## Escherichia coli frc (Formyl-CoA:oxalate CoA-transferase)

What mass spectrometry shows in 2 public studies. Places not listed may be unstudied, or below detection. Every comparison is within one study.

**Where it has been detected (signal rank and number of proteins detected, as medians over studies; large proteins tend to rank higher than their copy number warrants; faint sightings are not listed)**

- biofilm (Proteus mirabilis with Escherichia coli): rank 1800 of 5300 (1 study)
- biofilm (Proteus mirabilis with Escherichia coli with Enterococcus faecalis): rank 2200 of 5700 (1 study)

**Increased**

- EPEC-1 TirAA infection (2 h) vs uninfected [human SNU-C5 colorectal cancer cells]: 25× (n=2)